# E3 ubiquitin-protein ligase Hakai (Cbll1), Mus musculus [Q9JIY2]

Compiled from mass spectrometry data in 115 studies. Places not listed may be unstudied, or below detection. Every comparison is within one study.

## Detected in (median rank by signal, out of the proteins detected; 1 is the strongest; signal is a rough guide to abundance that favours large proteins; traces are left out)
- pancreatic cancer cells  #550 of 7100 (1 study)
- ML-1 cells  #2100 of 7100 (1 study)
- naive CD4+ T cells  #1700 of 4200 (2 studies, 1500 to 1900)
- E0771 cells  #2200 of 6000 (1 study)
- ovary  #2800 of 7900 (1 study)
- microglia  #2700 of 7000 (3 studies, 2200 to 5900)
- intestinal epithelial cells  #2800 of 7300 (1 study)
- mIMCD3 cells  #2600 of 5400 (1 study)
- CD4+ T cells  #3000 of 7200 (4 studies, 2400 to 4100)
- pluripotent stem cells  #3200 of 7000 (1 study)
- activated CD4+ T cells  #2600 of 4400 (1 study)
- colon  #3800 of 9400 (2 studies, 1500 to 6100)
- J774A.1 cells  #3000 of 5900 (1 study)
- retinal progenitor cells  #2700 of 4700 (1 study)
- AML cells  #3000 of 5600 (1 study)
- naive CD8+ T cells  #2800 of 4700 (2 studies)
- immortalized bone marrow-derived macrophages  #3100 of 5700 (2 studies, 2500 to 3700)
- pancreas  #3700 of 7900 (1 study)
- hepatoma cells  #3900 of 8600 (1 study)
- B cells  #3500 of 6800 (2 studies, 3400 to 3500)
- marginal zone B cells  #3000 of 4900 (1 study)
- embryonic stem cells  #3400 of 6600 (10 studies, middle half 2900 to 3700)
- splenic marginal zone B cells  #3000 of 4900 (1 study)
- kidney tubules  #3300 of 6100 (2 studies, 3000 to 3600)
- Ba/F3 cells  #3200 of 5300 (2 studies, 3000 to 3300)
- pancreatic epithelial cells  #3200 of 5400 (1 study)
- retina  #3400 of 6100 (2 studies, 1800 to 5000)
- cerebellum  #3600 of 6300 (2 studies, 2600 to 4500)
- spleen B cells  #3500 of 5900 (2 studies)
- BMA3.1A7 cells  #3400 of 5500 (1 study)
- Th2 cells  #3900 of 7200 (2 studies, 3600 to 4300)
- Neuro-2a cells  #3900 of 7200 (2 studies, 3500 to 4400)
- CD8+ T cells  #3900 of 6900 (8 studies, middle half 3500 to 4100)
- embryonic fibroblasts  #3700 of 6400 (6 studies, 880 to 4400)
- spleen  #4200 of 7900 (4 studies, 800 to 4900)
- cerebral cortex  #3900 of 7000 (1 study)
- RAW264.7 cells  #3700 of 6200 (1 study)
- IMG microglial cells  #4100 of 7300 (1 study)
- MutuDC cells  #3800 of 6400 (1 study)
- mast cells  #3900 of 6600 (1 study)
- thymus  #4300 of 7900 (2 studies, 3200 to 5400)
- astrocytes  #3800 of 6100 (1 study)
- primary neurons  #4600 of 9200 (1 study)
- lung adenocarcinoma cells  #3700 of 5500 (1 study)
- testis  #4200 of 7200 (1 study)
- bone marrow-derived macrophages  #4200 of 7200 (2 studies, 3200 to 5200)
- T cells  #4300 of 7400 (1 study)
- small intestine  #3600 of 5200 (1 study)
- spermatocytes  #4200 of 7000 (1 study)
- posterior presomitic mesoderm  #4400 of 7400 (1 study)
- activated B cells  #4500 of 7800 (2 studies, 4000 to 4900)
- blood progenitor cells  #4600 of 8300 (1 study)
- hematopoietic progenitor cells  #4200 of 6600 (1 study)
- BV-2 cells  #4100 of 6100 (2 studies, 3900 to 4300)
- kidney  #4600 of 7500 (2 studies, 3700 to 5500)
- round spermatids  #4400 of 7000 (1 study)
- cardiac outflow tract  #4200 of 6200 (1 study)
- spermatogonia  #4600 of 7300 (1 study)
- hippocampus  #4400 of 6600 (1 study)
- anterior presomitic mesoderm  #4700 of 7500 (1 study)
- somites  #4700 of 7500 (1 study)
- cytotoxic T cells  #4500 of 6800 (2 studies)
- embryo head  #4900 of 7400 (1 study)
- glomeruli  #5600 of 9700 (1 study)
- B16-F10 cells  #4900 of 7400 (1 study)
- cortical neurons  #4800 of 6900 (1 study)
- glomerulus  #5000 of 7400 (2 studies, 4200 to 5900)
- brain  #5300 of 7800 (3 studies, 2300 to 6400)
- lung  #6300 of 9700 (1 study)

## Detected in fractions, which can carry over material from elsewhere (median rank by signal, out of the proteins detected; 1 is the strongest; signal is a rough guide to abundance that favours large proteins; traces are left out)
- embryonic stem cells, chromatin  #1600 of 7900 (1 study)
- embryonic stem cells, nuclear extract  #1100 of 3800 (1 study)
- pluripotent stem cells, chromatin  #1600 of 5600 (1 study)
- embryonic stem cells, nucleus  #1900 of 6700 (1 study)

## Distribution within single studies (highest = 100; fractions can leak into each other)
- microglia 100, cultured microglia 10, BV-2 cells 6
- fractions of neural stem cells: nucleus 100, whole 31, cytosol 28

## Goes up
- wild-type C. rodentium-attached cells (6 dpi) vs uninfected, in EpCAM+ colonic epithelial cells sorted from distal colon of C57BL/6 mice: 1.4-fold (n=3)
- 48 h vs 0 h, in mouse embryonic stem cell-derived gastruloids: quantified only in 48 h (n=3)
- wild-type Citrobacter rodentium infection vs uninfected, in intestinal epithelial cells isolated from the colon of mice: 1.3-fold (n=2)
- osmotic stress (sucrose 450 mosm/L, 24 h) vs control medium, both Bpgm knockdown, in mouse embryonic fibroblast (MEF) cells: 3.7-fold (n=5)

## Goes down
- anti-IgM (40 h) vs naive, in B cells purified from lymph nodes of adult C57BL/6 mice: 1.5-fold (n=3)
- epiblast-like cells (48 h differentiation) vs naive embryonic stem cells, both wild type, in epiblast-like cells differentiated for 48 h from mouse J1 embryonic stem cells vs naive mouse J1 embryonic stem cells cultured in 2i/LIF: 2.1-fold (n=3)
- 4 weeks vs 1 week of age, in kidney of C57BL/6J mice: 2.4-fold (n=10)
- 4 weeks vs 1 week of age, in liver of C57BL/6J mice: 3.3-fold (n=10)
- 32 °C vs 37 °C, both in 350 mOsm/l medium, in quiescent primary lung fibroblasts from mice, grown to confluence in culture: 1.4-fold (n=2)
- IL-4 vs untreated, in cultured primary mouse mast cells: 1.8-fold (n=4)
- IgE and IL-4 vs untreated, in cultured primary mouse mast cells: 2.1-fold (n=4)
- IgE and IL-33 vs untreated, in cultured primary mouse mast cells: 1.9-fold (n=4)
- IL-4 and IL-33 vs untreated, in cultured primary mouse mast cells: 2.5-fold (n=4)
- IgE, IL-4 and IL-33 vs untreated, in cultured primary mouse mast cells: 2.8-fold (n=4)
- heat stress vs control, in mouse RAW264.7 macrophage cells: 1.6-fold (n=3)

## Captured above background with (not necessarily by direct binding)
- anti-RBM5 mouse antibody pull-down vs no-antibody control, wild type, in brain tissue of wild-type and R6/2 Huntington's disease model mice, co-immunoprecipitation: quantified only in WT RBM5 mouse Ab (n=4)
- Advillin-Cre TurboID vs Cre-negative control, both given biotin water, in streptavidin pull-downs from L3-L5 dorsal root ganglia of adult mice fed biotin water: quantified only in TurboID neurons (n=8)
- emGFP-RBM15 pull-down (doxycycline-induced) vs uninduced control pull-down, in anti-GFP pull-downs from nuclear extracts of mouse embryonic stem cells carrying inducible emGFP-RBM15: quantified only in RBM15 IP (n=2)

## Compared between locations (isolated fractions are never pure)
- pericentric heterochromatin vs whole nuclei, brain, in Mus musculus brain: quantified only in brain nuclei (n=3)
- kidney vs liver, ZT4, in Mus musculus nuclear extract: 1.5-fold higher (n=3)
- lung vs liver, ZT7, in Mus musculus nuclear extract: 2.4-fold lower (n=3)
- nucleus vs whole cell input, in mouse neural stem cells: 3.3-fold higher (n=4)
- nucleus vs cytosol, in mouse neural stem cells: 3.6-fold higher (n=4)

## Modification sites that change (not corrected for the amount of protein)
- S201 phosphorylation (Q9JIY2): insulin (100 nM, 10 min) vs no insulin, in control cells, in mouse 3T3-L1 adipocytes differentiated in culture: 6.9-fold higher (n=6)
- S201 phosphorylation (Q9JIY2): insulin (100 nM, 10 min) vs no insulin, in TNF-treated cells, in mouse 3T3-L1 adipocytes differentiated in culture: 4.1-fold higher (n=4)
- S201 phosphorylation (Q9JIY2): insulin (100 nM, 10 min) vs no insulin, in MPQ-treated cells, in mouse 3T3-L1 adipocytes differentiated in culture: 5.1-fold higher (n=4)
- S201 phosphorylation (Q9JIY2): insulin (100 nM, 10 min) vs no insulin, in antimycin A-treated cells, in mouse 3T3-L1 adipocytes differentiated in culture: 5.2-fold higher (n=4); this study has 3 more such comparisons
- S201 phosphorylation (Q9JIY2): ruxolitinib and EPO vs EPO alone, wild-type JAK2, in mouse Ba/F3 pro-B cells expressing JAK2: 2.2-fold lower (n=4)